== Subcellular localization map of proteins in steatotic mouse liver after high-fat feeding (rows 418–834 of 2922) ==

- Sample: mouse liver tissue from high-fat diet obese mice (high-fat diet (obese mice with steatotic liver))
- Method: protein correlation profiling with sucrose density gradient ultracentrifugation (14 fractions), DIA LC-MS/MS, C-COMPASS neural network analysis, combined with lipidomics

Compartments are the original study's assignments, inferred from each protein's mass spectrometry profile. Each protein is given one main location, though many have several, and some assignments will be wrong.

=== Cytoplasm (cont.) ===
Elp5 [Q99L85]; Elp6 [Q8BK75]; Eml3 [Q8VC03]; Engase [Q8BX80]; Eno1 [P17182]; Eno3 [P21550]; Enoph1 [Q8BGB7]; Epg5 [Q80TA9]; Ephx2 [P34914]; Epm2a [Q9WUA5]; Epm2aip1 [Q8VEH5]: annotated in UniProt as endoplasmic reticulum; Eprs1 [Q8CGC7]; Eps8l2 [Q99K30]; Erf [P70459]: annotated in UniProt as nucleus; Errfi1 [Q99JZ7]; Etf1 [Q8BWY3]; Etnppl [Q8BWU8]: annotated in UniProt as mitochondrion; Exoc1 [Q5PPR2].
Exoc2 [Q9D4H1]: annotated in UniProt as midbody and midbody ring; Exoc4 [O35382]; Exoc5 [Q3TPX4]; Exoc6 [Q3U9D6]; Exoc8 [Q6PGF7]; F8a1 [Q00558]; Fabp1 [P12710]; Fabp2 [P55050]; Fabp5 [Q05816]; Fabp7 [P51880]; Faf1 [P54731]: annotated in UniProt as nucleus; Fah [P35505]; Fam114a1 [Q9D281]; Fasn [P19096]; Fbln1 [Q08879]: annotated in UniProt as secreted and extracellular space; Fbp1 [Q9QXD6]; Fbxl15 [Q91W61]; Fbxl8 [Q8CIG9].
Fbxo21 [Q8VDH1]; Fbxo22 [Q78JE5]; Fbxo3 [Q9DC63]: annotated in UniProt as nucleus; Fbxo4 [Q8CHQ0]; Fbxo6 [Q9QZN4]; Fbxo7 [Q3U7U3]; Fbxo9 [Q8BK06]; Fcho2 [Q3UQN2]: annotated in UniProt as membrane and clathrin-coated pit; Fdps [Q920E5]; Fem1aa [Q9Z2G1]; Fem1b [Q9Z2G0]; Fermt2 [Q8CIB5]; Fermt3 [Q8K1B8]: annotated in UniProt as cell projection and podosome; Ferry3 [Q91YN0]; Fgf1 [P61148]; Fhip2a [Q8CDM8]; Fhod1 [Q6P9Q4]; Fig4 [Q91WF7]: annotated in UniProt as endosome membrane.
Fkbp1a [P26883]; Fkbp4 [P30416]; Fkbp5 [Q64378]; Fkbpl [O35450]; Flad1 [Q8R123]; Flcn [Q8QZS3]; Flii [Q9JJ28]; Flnb [Q80X90]; Fn3k [Q9ER35]; Fn3krp [Q8K274]; Fnta [Q61239]; Fscn1 [Q61553]; Ftcd [Q91XD4]; Fth1 [P09528]; Fto [Q8BGW1]; Fubp1 [A0A0G2JGW9]; Fuom [Q8R2K1]; Fyb1 [O35601].
G6pdx [Q00612]; Gabarapl1 [Q8R3R8]; Gale [Q8R059]; Galk1 [Q9R0N0]; Galk2 [Q68FH4]; Galm [Q8K157]; Gamt [O35969]: annotated in UniProt as cell projection and microvillus; Gapdh [A0A0A0MQF6]; Gapvd1 [Q6PAR5]: annotated in UniProt as membrane and endosome; Gars1 [Q9CZD3]; Gart [Q64737]; Gbe1 [Q9D6Y9]; Gbp2 [Q9Z0E6]; Gbp3 [Q61107]; Gbp6 [A0A0G2JDV3]; Gbp7 [Q91Z40]; Gbp9 [Q8BTS3]; Gcc1 [Q9D4H2].
Gch1 [Q05915]; Gchfr [P99025]; Gckr [Q91X44]; Gclc [P97494]; Gclm [O09172]; Gda [Q9R111]; Gdap2 [Q9DBL2]; Gdi1 [P50396]; Gdi2 [Q61598]; Gdpgp1 [Q3TLS3]; Gemin4 [Q6P6L6]; Get3 [O54984]; Get4 [Q9D1H7]; Gfpt1 [P47856]; Gfus [P23591]; Gga1 [Q8R0H9]: annotated in UniProt as Golgi and endosome membrane; Ggct [Q9D7X8]; Gid8 [Q9D7M1].
Gigyf1 [Q99MR1]; Glmn [Q3T9A5]; Glo1 [Q9CPU0]; Glod4 [Q9CPV4]: annotated in UniProt as mitochondrion; Glrx3 [Q9CQM9]; Glul [P15105]; Gm5431 [Q5NCB3]; Gmppa [Q922H4]; Gmppb [Q8BTZ7]; Gmpr2 [Q99L27]; Gmps [Q3THK7]; Gne [Q3UW64]; Gnl1 [P36916]; Gnmt [Q9QXF8]; Gnpda1 [O88958]; Gnpnat1 [Q9JK38]: annotated in UniProt as Golgi and endosome membrane; Got1 [P05201]; Gpcpd1 [Q8C0L9].
Gpd1 [P13707]; Gpd1l [Q3ULJ0]; Gpi [P06745]; Gpn1 [Q8VCE2]; Gpt [Q8QZR5]; Gpx1 [P11352]; Gpx4 [O70325]; Grb14 [Q9JLM9]; Grb7 [Q03160]; Grcc10 [O35127]; Gsdmd [Q9D8T2]; Gsn [P13020]; Gspt1 [Q8R050]; Gss [P51855]; Gsta13 [Q6P8Q0]; Gsta2 [P10648]; Gsta3 [P30115]; Gsta4 [P24472].
Gstm1 [P10649]; Gstm2 [P15626]; Gstm3 [P19639]; Gstm4 [Q8R5I6]; Gstm5 [P48774]; Gstm7 [Q80W21]; Gsto1 [O09131]; Gstp1 [P19157]; Gstt1 [Q64471]; Gstt2 [Q61133]; Gstt3 [Q99L20]; Gstz1 [Q9WVL0]; Gtf2e1 [Q9D0D5]: annotated in UniProt as nucleus; Gtf2f1 [Q3THK3]: annotated in UniProt as nucleus; Gtpbp1 [O08582]; Gucy1a1 [Q9ERL9]; Gucy1b1 [O54865]; Haao [Q78JT3].
Hal [P35492]; Hars1 [Q61035]; Haus5 [Q9D786]; Haus6 [Q6NV99]; Hcls1 [P49710]: annotated in UniProt as mitochondrion; Hdac3 [O88895]; Hdac6 [Q3UG37]; Hdgf [P51859]; Heatr3 [Q8BQM4]; Heatr5a [Q5PRF0]; Heatr5b [Q8C547]; Heatr6 [Q6P1G0]; Hebp1 [Q9R257]; Hectd3 [Q3U487]; Herc2 [Q4U2R1]; Herc4 [Q6PAV2]; Hgd [O09173]; Hid1 [Q8R1F6].
Hint1 [P70349]; Hlcs [Q920N2]; Hmbs [P22907]; Hmgb1 [P63158]; Hmgb2 [P30681]; Hmgcs1 [Q8JZK9]; Hnmt [Q91VF2]; Hnrnpul1 [Q8VDM6]: annotated in UniProt as nucleus; Hook1 [Q8BIL5]; Hook3 [Q8BUK6]; Hpgd [Q8VCC1]; Hprt1 [P00493]; Hps6 [Q8BLY7]; Hs2st1 [Q8R3H7]: annotated in UniProt as Golgi; Hsbp1 [Q9CQZ1]: annotated in UniProt as nucleus; Hsp90aa1 [P07901]; Hsp90ab1 [P11499]; Hspa1b [P17879].
Hspa1l [P16627]; Hspa4 [Q3U2G2]; Hspa4l [P48722]; Hspa8 [P63017]; Hspb1 [P14602]; Hspb8 [Q9JK92]; Hspbp1 [Q99P31]; Hydin [Q80W93]; Hykk [Q5U5V2]; Iah1 [Q9DB29]; Iars1 [Q8BU30]; Idh1 [O88844]; Ifi47 [Q61635]; Ifih1 [Q8R5F7]; Ifit2 [Q6GTM0]; Igbp1 [Q61249]; Ighg2c [A0A0A6YY53]; Ikbkb [O88351].
Il16 [O54824]; Impa1 [Q924B0]; Impa2 [Q91UZ5]; Impact [O55091]; Impdh2 [P24547]; Inmt [P40936]; Inpp1 [P49442]; Inpp5b [Q8K337]; Inpp5d [Q9ES52]; Inpp5f [Q8CDA1]: annotated in UniProt as membrane and clathrin-coated pit; Inppl1 [A0A087WPT7]; Ipo11 [Q8K2V6]; Ipo13 [Q8K0C1]; Ipo4 [Q8VI75]; Ipo5 [Q8BKC5]; Ipo7 [Q9EPL8]; Ipo8 [Q7TMY7]; Iqgap1 [Q9JKF1].
Iqgap2 [Q3UQ44]; Irak4 [Q3USX5]; Irf3 [P70671]; Irf6 [P97431]; Irgq [Q8VIM9]; Irs1 [P35569]; Irs2 [P81122]; Isg15 [Q64339]; Isoc1 [Q91V64]; Ist1 [Q9CX00]; Itpa [Q9D892]; Jpt2 [Q6PGH2]; Kars1 [Q99MN1]; Kcmf1 [Q80UY2]; Khsrp [Q3U0V1]; Kif13b [A0A286YCV9]; Kif1b [Q60575]; Kif3b [Q61771].
Kif5b [Q61768]; Kifap3 [P70188]; Klc4 [Q9DBS5]; Klhdc10 [Q6PAR0]; Klhdc2 [Q4G5Y1]: annotated in UniProt as nucleus; Klhl25 [Q8R2P1]; Klhl9 [Q6ZPT1]; Kpna6 [O35345]; Kti12 [Q9D1R2]; Kyat3 [Q71RI9]; L3hypdh [Q9CXA2]; Lactb2 [Q99KR3]: annotated in UniProt as mitochondrion; Lama4 [P97927]: annotated in UniProt as secreted and extracellular space; Lancl1 [O89112]; Lap3 [Q9CPY7]; Lars1 [Q8BMJ2]; Lasp1 [Q61792]; Lcat [P16301]: annotated in UniProt as secreted.
Lcp1 [Q61233]; Ldhb [P16125]; Ldlrap1 [Q8C142]; Lgals1 [P16045]; Lgals3 [P16110]; Lgals4 [Q8K419]; Lgalsl [Q8VED9]; Lhpp [Q9D7I5]; Lpp [Q8BFW7]; Lrrc14 [Q8VC16]; Lrrc40 [Q9CRC8]; Lrrc41 [Q8K1C9]; Lrrfip1 [A0A087WNU6]; Lrrk1 [Q3UHC2]; Lrsam1 [Q80ZI6]; Lsm4 [Q9CY46]; Lta4h [P24527]; Lum [P51885]: annotated in UniProt as secreted and extracellular space.
Lypla2 [Q9WTL7]; Maea [Q4VC33]; Map1s [Q8C052]; Map2k1 [P31938]; Map2k2 [Q63932]; Map2k3 [O09110]; Map2k4 [P47809]; Map2k5 [Q9WVS7]; Map2k6 [P70236]; Map3k4 [O08648]; Mapk1 [P63085]; Mapk14 [P47811]; Mapkapk2 [P49138]; Mapre3 [Q6PER3]; Mat1a [Q91X83]; Mat2a [Q3THS6]; Mat2b [Q99LB6]; Mb [P04247].
Mcm2 [P97310]: annotated in UniProt as nucleus and chromosome; Mcm3 [P25206]: annotated in UniProt as nucleus and chromosome; Mcm4 [P49717]: annotated in UniProt as nucleus and chromosome; Mcm6 [P97311]: annotated in UniProt as nucleus and chromosome; Mcm7 [Q61881]: annotated in UniProt as nucleus and chromosome; Mdh1 [P14152]; Mdp1 [Q9D967]; Me1 [P06801]; Meak7 [Q8K0P3]; Memo1 [Q91VH6]; Mettl16 [Q5SW15]; Mettl18 [Q9CZ09]; Mettl2 [Q8BMK1]; Mettl26 [Q9DCS2]; Mettl27 [Q8BGM4]; Mib1 [Q80SY4]; Mid1ip1 [Q9CQ20]; Mien1 [Q9CQ86].
Mif [P34884]; Mindy1 [Q76LS9]; Mkln1 [O89050]; Mlh1 [A0A0G2JDY9]; Mlkl [Q9D2Y4]; Mlst8 [Q9DCJ1]; Mmadhc [Q99LS1]; Mms19 [Q9D071]; Mob1a [Q921Y0]; Mob1b [Q3UDM0]; Mob2 [Q8VI63]; Mocos [Q14CH1]; Mocs2 [Q9Z223]; Moxd2 [Q7TT41]: annotated in UniProt as membrane; Mpi [Q924M7]; Mri1 [Q9CQT1]; Msn [P26041]; Msra [Q9D6Y7].
Msrb1 [Q9JLC3]; Mtap [Q9CQ65]; Mtf1 [Q07243]; Mthfd1l [Q3V3R1]: annotated in UniProt as mitochondrion; Mtm1 [Q9Z2C5]; Mtmr12 [Q80TA6]; Mtmr9 [Q9Z2D0]; Mtor [Q9JLN9]; Mtpn [P62774]; Mtrr [Q8C1A3]; Mvd [Q99JF5]; Mvk [Q3UEB4]; Myd88 [P22366]; Myg1 [Q9JK81]: annotated in UniProt as nucleus and nucleoplasm; Myh9 [Q8VDD5]; Myo1f [P70248]; Nadk [P58058]; Nadsyn1 [Q711T7].
Nagk [Q9D997]; Nampt [Q99KQ4]; Nanp [Q9CPT3]; Nans [Q99J77]; Nap1l4 [Q78ZA7]; Naprt [Q8CC86]; Nars1 [Q8BP47]; Nat2 [P50295]; Nbeal2 [A0A0G2JFQ4]; Ncapd2 [Q8K2Z4]; Ncdn [Q9Z0E0]; Ncf2 [O70145]; Nck1 [Q8BH99]; Ndrg1 [Q62433]; Ndrg2 [Q9QYG0]; Ndrg3 [Q8VCV2]; Necab1 [Q8BG18]; Necap1 [Q9CR95].
Nedd4 [P46935]; Nedd8 [P29595]: annotated in UniProt as nucleus; Nek7 [Q9ES74]; Nek9 [Q8K1R7]; Nelfb [Q8C4Y3]: annotated in UniProt as nucleus; Nelfcd [Q3TW27]; Nfkb1 [P25799]; Nfkb2 [Q9WTK5]; Ngly1 [Q9JI78]; Nhlrc1 [Q8BR37]: annotated in UniProt as endoplasmic reticulum and nucleus; Nhlrc2 [Q8BZW8]; Nif3l1 [Q9EQ80]; Nisch [Q80TM9]; Nit1 [Q8VDK1]; Nit2 [Q9JHW2]; Nkiras2 [Q9CR56]; Nkx2-5 [P42582]: annotated in UniProt as nucleus; Nle1 [Q8VEJ4]: annotated in UniProt as nucleus and nucleolus.
Nlrp1a [Q2LKU9]; Nme1 [P15532]; Nme2 [Q01768]; Nmrk1 [Q91W63]; Nnmt [O55239]; Npepl1 [Q6NSR8]; Npepps [Q11011]; Npl [Q9DCJ9]; Nploc4 [P60670]; Nqo1 [Q64669]; Nqo2 [Q9JI75]; Nrbp2 [Q91V36]; Nsfl1c [Q9CZ44]; Nsmaf [O35242]; Nsun6 [Q7TS68]; Nt5c [Q9JM14]; Nt5c3a [Q9D020]; Nt5c3b [Q3UFY7].
Nt5dc1 [Q8C5P5]; Nt5dc2 [A0A2I3BR81]; Nub1 [A0A0G2JGQ4].